# Rnf113a2 – Ring finger protein 113A2 in Rattus norvegicus

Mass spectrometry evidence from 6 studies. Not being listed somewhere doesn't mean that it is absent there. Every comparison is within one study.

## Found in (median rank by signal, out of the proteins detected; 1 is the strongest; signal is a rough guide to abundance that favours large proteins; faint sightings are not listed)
- cultured neuronal cells — no. 2700 of 6300 (1 study)
- PC12 cells — no. 2300 of 3900 (1 study)
- neurointermediate lobe of pituitary — no. 4100 of 7400 (2 studies, 3400 to 4800)
- kidney tubules — no. 3900 of 5900 (1 study)
- INS-1E cells — no. 6100 of 10000 (1 study)

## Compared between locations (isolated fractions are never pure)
- Rattus norvegicus INS-1E cells | cytoplasm vs total lysate | 1.8× higher (n=3)